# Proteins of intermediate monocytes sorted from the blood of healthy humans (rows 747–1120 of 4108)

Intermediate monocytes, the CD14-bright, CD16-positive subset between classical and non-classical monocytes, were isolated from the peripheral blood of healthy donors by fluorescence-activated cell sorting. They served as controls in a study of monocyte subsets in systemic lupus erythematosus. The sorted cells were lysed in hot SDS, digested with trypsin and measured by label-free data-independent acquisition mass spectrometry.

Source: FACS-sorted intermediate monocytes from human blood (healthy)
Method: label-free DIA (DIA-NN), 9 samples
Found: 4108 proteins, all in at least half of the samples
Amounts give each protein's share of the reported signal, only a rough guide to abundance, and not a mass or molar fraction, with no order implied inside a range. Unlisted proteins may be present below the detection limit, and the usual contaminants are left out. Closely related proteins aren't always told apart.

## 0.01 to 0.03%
gene	accession	description
AARS1	P49588	Alanine--tRNA ligase, cytoplasmic
ACIN1	Q9UKV3	Apoptotic chromatin condensation inducer in the nucleus
ACOT9	Q9Y305	Acyl-coenzyme A thioesterase 9, mitochondrial
ACSL1	P33121	Long-chain-fatty-acid--CoA ligase 1
ACSL3	O95573	Fatty acid CoA ligase Acsl3
ADAM10	O14672	Disintegrin and metalloproteinase domain-containing protein 10
ADAR	P55265	Double-stranded RNA-specific adenosine deaminase
ADD3	Q9UEY8	Gamma-adducin
AHCYL1/AHCYL2	O43865	S-adenosylhomocysteine hydrolase-like protein 1
ALOX5AP	P20292	Arachidonate 5-lipoxygenase-activating protein
ALYREF	Q86V81	THO complex subunit 4
ANPEP	P15144	Aminopeptidase N
AP1S2	P56377	AP-1 complex subunit sigma-2
AP2B1/AP1B1	P63010	AP-2 complex subunit beta
APBB1IP	Q7Z5R6	Amyloid beta A4 precursor protein-binding family B member 1-interacting protein
APOBEC3A	P31941	DNA dC->dU-editing enzyme APOBEC-3A
APOBR	Q0VD83	Apolipoprotein B receptor
APOH	P02749	Beta-2-glycoprotein 1
ARGLU1	Q9NWB6	Arginine and glutamate-rich protein 1
ARHGAP1	Q07960	Rho GTPase-activating protein 1
ARHGAP4	P98171	Rho GTPase-activating protein 4
ARPC3	O15145	Actin-related protein 2/3 complex subunit 3
ARPC5	O15511	Actin-related protein 2/3 complex subunit 5
ATP5F1E/ATP5F1EP2	P56381	ATP synthase F(1) complex subunit epsilon, mitochondrial
ATP6V1E1	P36543	V-type proton ATPase subunit E 1
AZGP1	P25311	Zinc-alpha-2-glycoprotein
BTF3L4	Q96K17	Transcription factor BTF3 homolog 4
BUB3	O43684	Mitotic checkpoint protein BUB3
CAND1	Q86VP6	Cullin-associated NEDD8-dissociated protein 1
CAPNS1	P04632	Calpain small subunit 1
CCAR1	Q8IX12	Cell division cycle and apoptosis regulator protein 1
CCAR2	Q8N163	Cell cycle and apoptosis regulator protein 2
CD14	P08571	Monocyte differentiation antigen CD14
CD36	P16671	Platelet glycoprotein 4
CEBPB	P17676	CCAAT/enhancer-binding protein beta
CHMP1B	Q7LBR1	Charged multivesicular body protein 1b
CHMP2A	O43633	Charged multivesicular body protein 2a
CKAP4	Q07065	Cytoskeleton-associated protein 4
CLINT1	Q14677	Clathrin interactor 1
COLGALT1	Q8NBJ5	Procollagen galactosyltransferase 1
COMT	P21964	Catechol O-methyltransferase
COPB2	P35606	Coatomer subunit beta'
COX5B	P10606	Cytochrome c oxidase subunit 5B, mitochondrial
CPSF6	Q16630	Cleavage and polyadenylation specificity factor subunit 6
CRIP1	P50238	Cysteine-rich protein 1
CRYBG1	Q9Y4K1	Beta/gamma crystallin domain-containing protein 1
CSTB	P04080	Cystatin-B
CYFIP1	Q7L576	Cytoplasmic FMR1-interacting protein 1
DARS1	P14868	Aspartate--tRNA ligase, cytoplasmic
DCTN1	Q14203	Dynactin subunit 1
DDB1	Q16531	DNA damage-binding protein 1
DDX1	Q92499	ATP-dependent RNA helicase DDX1
DDX21	Q9NR30	Nucleolar RNA helicase 2
DDX23	Q9BUQ8	Probable ATP-dependent RNA helicase DDX23
DDX3X	O00571	ATP-dependent RNA helicase DDX3X
DECR1	Q16698	2,4-dienoyl-CoA reductase [(3E)-enoyl-CoA-producing], mitochondrial
DHRS7	Q9Y394	Dehydrogenase/reductase SDR family member 7
DLST	P36957	Dihydrolipoyllysine-residue succinyltransferase component of 2-oxoglutarate dehydrogenase complex, mitochondrial
DNAJA2	O60884	DnaJ homolog subfamily A member 2
DNAJC13	O75165	DnaJ homolog subfamily C member 13
DNAJC8	O75937	DnaJ homolog subfamily C member 8
DPYD	Q12882	Dihydropyrimidine dehydrogenase [NADP(+)]
DSTN	P60981	Destrin
DYSF	O75923	Dysferlin
EIF2A	Q9BY44	Eukaryotic translation initiation factor 2A
EIF3B	P55884	Eukaryotic translation initiation factor 3 subunit B
EIF3G	O75821	Eukaryotic translation initiation factor 3 subunit G
EIF3H	O15372	Eukaryotic translation initiation factor 3 subunit H
EIF3L	Q9Y262	Eukaryotic translation initiation factor 3 subunit L
EIF5	P55010	Eukaryotic translation initiation factor 5
ELAVL1	Q15717	ELAV-like protein 1
EPRS1	P07814	Bifunctional glutamate/proline--tRNA ligase
ERAP1	Q9NZ08	Endoplasmic reticulum aminopeptidase 1
ERO1A	Q96HE7	ERO1-like protein alpha
ERP29	P30040	Endoplasmic reticulum resident protein 29
ERP44	Q9BS26	Endoplasmic reticulum resident protein 44
ESD	P10768	S-formylglutathione hydrolase
ETFB	P38117	Electron transfer flavoprotein subunit beta
ETHE1	O95571	Persulfide dioxygenase ETHE1, mitochondrial
FGG	P02679	Fibrinogen gamma chain
FGR	P09769	Tyrosine-protein kinase Fgr
FH	P07954	Fumarate hydratase, mitochondrial
FKBP5	Q13451	Peptidyl-prolyl cis-trans isomerase FKBP5
FLII	Q13045	Protein flightless-1 homolog
FUNDC2	Q9BWH2	FUN14 domain-containing protein 2
FUS	P35637	RNA-binding protein FUS
FYB1	O15117	FYN-binding protein 1
GIMAP7	Q8NHV1	GTPase IMAP family member 7
GMIP	Q9P107	GEM-interacting protein
GNA13	Q14344	Guanine nucleotide-binding protein subunit alpha-13
GNAI3	P08754	Guanine nucleotide-binding protein G(i) subunit alpha-3
H2AC6	Q93077	Histone H2A type 1-C
HADH	Q16836	Hydroxyacyl-coenzyme A dehydrogenase, mitochondrial
HLA-DRA	P01903	HLA class II histocompatibility antigen, DR alpha chain
HLA-DRB1	P01911	HLA class II histocompatibility antigen, DRB1 beta chain
HMGB3	O15347	High mobility group protein B3
HMOX1	P09601	Heme oxygenase 1
HNRNPDL	O14979	Heterogeneous nuclear ribonucleoprotein D-like
HSD17B11	Q8NBQ5	Estradiol 17-beta-dehydrogenase 11
HSD17B12	Q53GQ0	Very-long-chain 3-oxoacyl-CoA reductase
HSPE1	P61604	10 kDa heat shock protein, mitochondrial
HSPH1	Q92598	Heat shock protein 105 kDa
IARS1	P41252	Isoleucine--tRNA ligase, cytoplasmic
IMPA1	P29218	Inositol monophosphatase 1
ITGAL	P20701	Integrin alpha-L
ITIH3	Q06033	Inter-alpha-trypsin inhibitor heavy chain H3
IVD	P26440	Isovaleryl-CoA dehydrogenase, mitochondrial
KARS1	Q15046	Lysine--tRNA ligase
KCNAB2	Q13303	Voltage-gated potassium channel subunit beta-2
KIF5B	P33176	Kinesin-1 heavy chain
KPNB1	Q14974	Importin subunit beta-1
LASP1	Q14847	LIM and SH3 domain protein 1
LCP2	Q13094	Lymphocyte cytosolic protein 2
LGALS9	O00182	Galectin-9
LRPPRC	P42704	Leucine-rich PPR motif-containing protein, mitochondrial
LUC7L/LUC7L2	Q9NQ29	Putative RNA-binding protein Luc7-like 1
MAGOH/MAGOHB	P61326	Protein mago nashi homolog
MAP2K3	P46734	Dual specificity mitogen-activated protein kinase kinase 3
MAT2A	P31153	S-adenosylmethionine synthase isoform type-2
MBOAT7	Q96N66	Membrane-bound acylglycerophosphatidylinositol O-acyltransferase MBOAT7
ME2	P23368	NAD-dependent malic enzyme, mitochondrial
MESD	Q14696	LRP chaperone MESD
MGST1	P10620	Microsomal glutathione S-transferase 1
MPP7	Q5T2T1	MAGUK p55 subfamily member 7
MTA2	O94776	Metastasis-associated protein MTA2
MTHFD1	P11586	C-1-tetrahydrofolate synthase, cytoplasmic
MYO9B	Q13459	Unconventional myosin-IXb
MYOF	Q9NZM1	Myoferlin
NAAA	Q02083	N-acylethanolamine-hydrolyzing acid amidase
NADK	O95544	NAD kinase
NCBP1	Q09161	Nuclear cap-binding protein subunit 1
NDUFA10	O95299	NADH dehydrogenase [ubiquinone] 1 alpha subcomplex subunit 10, mitochondrial
NDUFS1	P28331	NADH-ubiquinone oxidoreductase 75 kDa subunit, mitochondrial
NDUFV1	P49821	NADH dehydrogenase [ubiquinone] flavoprotein 1, mitochondrial
NIBAN1	Q9BZQ8	Protein Niban 1
NIPSNAP2	O75323	Protein NipSnap homolog 2
NIPSNAP3A	Q9UFN0	Protein NipSnap homolog 3A
NME2	P22392	Nucleoside diphosphate kinase B
NMT1	P30419	Glycylpeptide N-tetradecanoyltransferase 1
NSF	P46459	Vesicle-fusing ATPase
NUDC	Q9Y266	Nuclear migration protein nudC
NUP93	Q8N1F7	Nuclear pore complex protein Nup93
OAS1	P00973	2'-5'-oligoadenylate synthase 1
OLA1	Q9NTK5	Obg-like ATPase 1
PABPN1	Q86U42	Polyadenylate-binding protein 2
PACSIN2	Q9UNF0	Protein kinase C and casein kinase substrate in neurons protein 2
PAK2	Q13177	Serine/threonine-protein kinase PAK 2
PARP1	P09874	Poly [ADP-ribose] polymerase 1
PCYT1A	P49585	Choline-phosphate cytidylyltransferase A
PDAP1	Q13442	28 kDa heat- and acid-stable phosphoprotein
PHB1	P35232	Prohibitin 1
PHYKPL	Q8IUZ5	5-phosphohydroxy-L-lysine phospho-lyase
PLAA	Q9Y263	Phospholipase A-2-activating protein
PLCB2	Q00722	1-phosphatidylinositol 4,5-bisphosphate phosphodiesterase beta-2
PNN	Q9H307	Pinin
PPM1F	P49593	Protein phosphatase 1F
PRDX2	P32119	Peroxiredoxin-2
PRKCB	P05771	Protein kinase C beta type
PRKCSH	P14314	Glucosidase 2 subunit beta
PRPF3	O43395	U4/U6 small nuclear ribonucleoprotein Prp3
PRPF40A	O75400	Pre-mRNA-processing factor 40 homolog A
PRPF6	O94906	Pre-mRNA-processing factor 6
PSMB3	P49720	Proteasome subunit beta type-3
PSMB9	P28065	Proteasome subunit beta type-9
PSMD3	O43242	26S proteasome non-ATPase regulatory subunit 3
PSMD7	P51665	26S proteasome non-ATPase regulatory subunit 7
PYCARD	Q9ULZ3	Apoptosis-associated speck-like protein containing a CARD
PYM1	Q9BRP8	Partner of Y14 and mago
RAB1A	P62820	Ras-related protein Rab-1A
RAB1B	Q9H0U4	Ras-related protein Rab-1B
RAB21	Q9UL25	Ras-related protein Rab-21
RAB35	Q15286	Ras-related protein Rab-35
RAB8B	Q92930	Ras-related protein Rab-8B
RALB	P11234	Ras-related protein Ral-B
RARS1	P54136	Arginine--tRNA ligase, cytoplasmic
RCC1	P18754	Regulator of chromosome condensation
RECQL	P46063	ATP-dependent DNA helicase Q1
RNPEP	Q9H4A4	Aminopeptidase B
RPA1	P27694	Replication protein A 70 kDa DNA-binding subunit
RPL37A	P61513	Large ribosomal subunit protein eL43
RPS29	P62273	Small ribosomal subunit protein uS14
RRBP1	Q9P2E9	Ribosome-binding protein 1
RSL1D1	O76021	Ribosomal L1 domain-containing protein 1
RTN3	O95197	Reticulon-3
RUVBL1	Q9Y265	RuvB-like 1
RUVBL2	Q9Y230	RuvB-like 2
SART3	Q15020	Spliceosome associated factor 3, U4/U6 recycling protein
SEC11A	P67812	Signal peptidase complex catalytic subunit SEC11A
SEC31A	O94979	Protein transport protein Sec31A
SF3A2	Q15428	Splicing factor 3A subunit 2
SFXN3	Q9BWM7	Sideroflexin-3
SH3BP1	Q9Y3L3	SH3 domain-binding protein 1
SLC25A20	O43772	Mitochondrial carnitine/acylcarnitine carrier protein
SMC1A	Q14683	Structural maintenance of chromosomes protein 1A
SMC3	Q9UQE7	Structural maintenance of chromosomes protein 3
SNX5	Q9Y5X3	Sorting nexin-5
SOD2	P04179	Superoxide dismutase [Mn], mitochondrial
SON	P18583	Protein SON
SPCS3	P61009	Signal peptidase complex subunit 3
SRRM2	Q9UQ35	Serine/arginine repetitive matrix protein 2
SRRT	Q9BXP5	Serrate RNA effector molecule homolog
SRSF10	O75494	Serine/arginine-rich splicing factor 10
SRSF11	Q05519	Serine/arginine-rich splicing factor 11
SRSF4	Q08170	Serine/arginine-rich splicing factor 4
SSR1	P43307	Translocon-associated protein subunit alpha
SSRP1	Q08945	FACT complex subunit SSRP1
STIP1	P31948	Stress-induced-phosphoprotein 1
STT3A	P46977	Dolichyl-diphosphooligosaccharide--protein glycosyltransferase subunit STT3A
SUPT16H	Q9Y5B9	FACT complex subunit SPT16
SURF4	O15260	Surfeit locus protein 4
TARS1	P26639	Threonine--tRNA ligase 1, cytoplasmic
TBCB	Q99426	Tubulin-folding cofactor B
TBXAS1	P24557	Thromboxane-A synthase
TMED2	Q15363	Transmembrane emp24 domain-containing protein 2
TMED9	Q9BVK6	Transmembrane emp24 domain-containing protein 9
TOR4A	Q9NXH8	Torsin-4A
TPD52L2	O43399	Tumor protein D54
TPM1	P09493	Tropomyosin alpha-1 chain
TPM4	P67936	Tropomyosin alpha-4 chain
TSN	Q15631	Translin
TXNDC5	Q8NBS9	Thioredoxin domain-containing protein 5
UBE2I	P63279	SUMO-conjugating enzyme UBC9
UBE2V1	Q13404	Ubiquitin-conjugating enzyme E2 variant 1
UFD1	Q92890	Ubiquitin recognition factor in ER-associated degradation protein 1
UGGT1	Q9NYU2	UDP-glucose:glycoprotein glucosyltransferase 1
UQCRC1	P31930	Cytochrome b-c1 complex subunit 1, mitochondrial
UROD	P06132	Uroporphyrinogen decarboxylase
USP16	Q9Y5T5	Ubiquitin carboxyl-terminal hydrolase 16
VPS16	Q9H269	Vacuolar protein sorting-associated protein 16 homolog
VPS29	Q9UBQ0	Vacuolar protein sorting-associated protein 29
YARS1	P54577	Tyrosine--tRNA ligase, cytoplasmic
YWHAE	P62258	14-3-3 protein epsilon

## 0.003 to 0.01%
symbol	protein id	protein
ABCF1	Q8NE71	ATP-binding cassette sub-family F member 1
ABI1	Q8IZP0	Abl interactor 1
ACAA1	P09110	3-ketoacyl-CoA thiolase, peroxisomal
ACAP2	Q15057	Arf-GAP with coiled-coil, ANK repeat and PH domain-containing protein 2
ADISSP	Q9GZN8	Adipose-secreted signaling protein
AKR7A2	O43488	Aflatoxin B1 aldehyde reductase member 2
ALDH16A1	Q8IZ83	Aldehyde dehydrogenase family 16 member A1
AMBP	P02760	Protein AMBP
AP1M1	Q9BXS5	AP-1 complex subunit mu-1
AP3B1	O00203	AP-3 complex subunit beta-1
ARHGAP17	Q68EM7	Rho GTPase-activating protein 17
ARHGAP30	Q7Z6I6	Rho GTPase-activating protein 30
ARHGEF6	Q15052	Rho guanine nucleotide exchange factor 6
ARMH3	Q5T2E6	Armadillo-like helical domain-containing protein 3
ASAP1	Q9ULH1	Arf-GAP with SH3 domain, ANK repeat and PH domain-containing protein 1
ATP2A1/ATP2A2	O14983	Sarcoplasmic/endoplasmic reticulum calcium ATPase 1
ATP5ME	P56385	ATP synthase F(0) complex subunit e, mitochondrial
ATP5PO	P48047	ATP synthase peripheral stalk subunit OSCP, mitochondrial
ATP6V0A1	Q93050	V-type proton ATPase 116 kDa subunit a 1
ATP6V1H	Q9UI12	V-type proton ATPase subunit H
BLMH	Q13867	Bleomycin hydrolase
BSG	P35613	Basigin
BTK	Q06187	Tyrosine-protein kinase BTK
CARS1	P49589	Cysteine--tRNA ligase, cytoplasmic
CASS4	Q9NQ75	Cas scaffolding protein family member 4
CCT5	P48643	T-complex protein 1 subunit epsilon
CD48	P09326	CD48 antigen
CD53	P19397	Leukocyte surface antigen CD53
CDC37	Q16543	Hsp90 co-chaperone Cdc37
CHORDC1	Q9UHD1	Cysteine and histidine-rich domain-containing protein 1
CIRBP	Q14011	Cold-inducible RNA-binding protein
COPG1	Q9Y678	Coatomer subunit gamma-1
COX7A2	P14406	Cytochrome c oxidase subunit 7A2, mitochondrial
CPNE3	O75131	Copine-3
CSRP1	P21291	Cysteine and glycine-rich protein 1
CX3CR1	P49238	CX3C chemokine receptor 1
DENND10	Q8TCE6	DENN domain-containing protein 10
DNAJB1	P25685	DnaJ homolog subfamily B member 1
DNM1L	O00429	Dynamin-1-like protein
DOCK11	Q5JSL3	Dedicator of cytokinesis protein 11
DOCK8	Q8NF50	Dedicator of cytokinesis protein 8
EEF1D	P29692	Elongation factor 1-delta
EIF1AX	P47813	Eukaryotic translation initiation factor 1A, X-chromosomal
EIF1AY/EIF1AX	O14602	Eukaryotic translation initiation factor 1A, Y-chromosomal
EIF4E	P06730	Eukaryotic translation initiation factor 4E
ERAP2	Q6P179	Endoplasmic reticulum aminopeptidase 2
FBLN1	P23142	Fibulin-1
FCGR3A	P08637	Low affinity immunoglobulin gamma Fc region receptor III-A
FTL	P02792	Ferritin light chain
GDI1	P31150	Rab GDP dissociation inhibitor alpha
GLYR1	Q49A26	Cytokine-like nuclear factor N-PAC
GNAS	Q5JWF2	Guanine nucleotide-binding protein G(s) subunit alpha isoforms XLas
GP1BB	P13224	Platelet glycoprotein Ib beta chain
GRK2	P25098	Beta-adrenergic receptor kinase 1
HLA-DPB1	P04440	HLA class II histocompatibility antigen, DP beta 1 chain
HPSE	Q9Y251	Heparanase
IL16	Q14005	Pro-interleukin-16
ILF2	Q12905	Interleukin enhancer-binding factor 2
ILK	Q13418	Scaffold protein ILK
ITGA2B	P08514	Integrin alpha-IIb
ITIH1	P19827	Inter-alpha-trypsin inhibitor heavy chain H1
LACTB	P83111	Serine beta-lactamase-like protein LACTB, mitochondrial
LANCL1	O43813	Glutathione S-transferase LANCL1
LARS1	Q9P2J5	Leucine--tRNA ligase, cytoplasmic
LETM1	O95202	Mitochondrial proton/calcium exchanger protein
LHPP	Q9H008	Phospholysine phosphohistidine inorganic pyrophosphate phosphatase
LILRA1/LILRB2	O75019	Leukocyte immunoglobulin-like receptor subfamily A member 1
LPCAT2	Q7L5N7	Lysophosphatidylcholine acyltransferase 2
M6PR	P20645	Cation-dependent mannose-6-phosphate receptor
MAGT1	Q9H0U3	Dolichyl-diphosphooligosaccharide--protein glycosyltransferase subunit MAGT1
MAP2K1	Q02750	Dual specificity mitogen-activated protein kinase kinase 1
MAP4	P27816	Microtubule-associated protein 4
MAPKAPK3	Q16644	MAP kinase-activated protein kinase 3
MOGS	Q13724	Mannosyl-oligosaccharide glucosidase
MTAP	Q13126	S-methyl-5'-thioadenosine phosphorylase
MYDGF	Q969H8	Myeloid-derived growth factor
MYO18A	Q92614	Unconventional myosin-XVIIIa
NAA15	Q9BXJ9	N-alpha-acetyltransferase 15, NatA auxiliary subunit
NAPRT	Q6XQN6	Nicotinate phosphoribosyltransferase
NBN	O60934	Nibrin
NDUFB10	O96000	NADH dehydrogenase [ubiquinone] 1 beta subcomplex subunit 10
NDUFS5	O43920	NADH dehydrogenase [ubiquinone] iron-sulfur protein 5
PAICS	P22234	Bifunctional phosphoribosylaminoimidazole carboxylase/phosphoribosylaminoimidazole succinocarboxamide synthetase
PCNP	Q8WW12	PEST proteolytic signal-containing nuclear protein
PDCD4	Q53EL6	Programmed cell death protein 4
PDHA1	P08559	Pyruvate dehydrogenase E1 component subunit alpha, somatic form, mitochondrial
PDS5B	Q9NTI5	Sister chromatid cohesion protein PDS5 homolog B
PDXK	O00764	Pyridoxal kinase
PEX11B	O96011	Peroxisomal membrane protein 11B
PIK3AP1	Q6ZUJ8	Phosphoinositide 3-kinase adapter protein 1
PITPNA	Q00169	Phosphatidylinositol transfer protein alpha isoform
PLEKHO2	Q8TD55	Pleckstrin homology domain-containing family O member 2
PPP1R12A	O14974	Protein phosphatase 1 regulatory subunit 12A
PPP2CB/PPP2CA	P62714	Serine/threonine-protein phosphatase 2A catalytic subunit beta isoform
PRPF8	Q6P2Q9	Pre-mRNA-processing-splicing factor 8
PSMC2	P35998	26S proteasome regulatory subunit 7
PSMC3	P17980	26S proteasome regulatory subunit 6A
PYGB	P11216	Glycogen phosphorylase, brain form
RBM14	Q96PK6	RNA-binding protein 14
RBM3	P98179	RNA-binding protein 3
RER1	O15258	Protein RER1
RIPOR2	Q9Y4F9	Rho family-interacting cell polarization regulator 2
RPLP2	P05387	Large ribosomal subunit protein P2
RPSA	P08865	Small ribosomal subunit protein uS2
RRP9	O43818	U3 small nucleolar RNA-interacting protein 2
S100A10	P60903	Protein S100-A10
SACM1L	Q9NTJ5	Phosphatidylinositol-3-phosphatase SAC1
SAP18	O00422	Histone deacetylase complex subunit SAP18
SASH3	O75995	SAM and SH3 domain-containing protein 3
SCAMP2	O15127	Secretory carrier-associated membrane protein 2
SEC61A1	P61619	Protein transport protein Sec61 subunit alpha isoform 1
SELENOH	Q8IZQ5	Selenoprotein H
SF1	Q15637	Splicing factor 1
SHTN1	A0MZ66	Shootin-1
SIPA1	Q96FS4	Signal-induced proliferation-associated protein 1
SMARCA5	O60264	SWI/SNF-related matrix-associated actin-dependent regulator of chromatin subfamily A member 5
SMARCC2	Q8TAQ2	SWI/SNF complex subunit SMARCC2
SRPRA	P08240	Signal recognition particle receptor subunit alpha
SRSF5	Q13243	Serine/arginine-rich splicing factor 5
SSR3	Q9UNL2	Translocon-associated protein subunit gamma
ST13	P50502	Hsc70-interacting protein
SUCLA2	Q9P2R7	Succinate--CoA ligase [ADP-forming] subunit beta, mitochondrial
TCERG1	O14776	Transcription elongation regulator 1
THEMIS2	Q5TEJ8	Protein THEMIS2
TMEM205	Q6UW68	Transmembrane protein 205
TRA2A	Q13595	Transformer-2 protein homolog alpha
TRIM25	Q14258	E3 ubiquitin/ISG15 ligase TRIM25
UBAP2L	Q14157	Ubiquitin-associated protein 2-like
UBE2L3	P68036	Ubiquitin-conjugating enzyme E2 L3
UBE2N	P61088	Ubiquitin-conjugating enzyme E2 N
UBTF	P17480	Nucleolar transcription factor 1
UFL1	O94874	E3 UFM1-protein ligase 1
UGP2	Q16851	UTP--glucose-1-phosphate uridylyltransferase
USP39	Q53GS9	Ubiquitin carboxyl-terminal hydrolase 39
USP5	P45974	Ubiquitin carboxyl-terminal hydrolase 5
USP7	Q93009	Ubiquitin carboxyl-terminal hydrolase 7
VPS13C	Q709C8	Intermembrane lipid transfer protein VPS13C
VPS35	Q96QK1	Vacuolar protein sorting-associated protein 35
VPS4B	O75351	Vacuolar protein sorting-associated protein 4B
YY1	P25490	Transcriptional repressor protein YY1
ZYX	Q15942	Zyxin
ZZEF1	O43149	Zinc finger ZZ-type and EF-hand domain-containing protein 1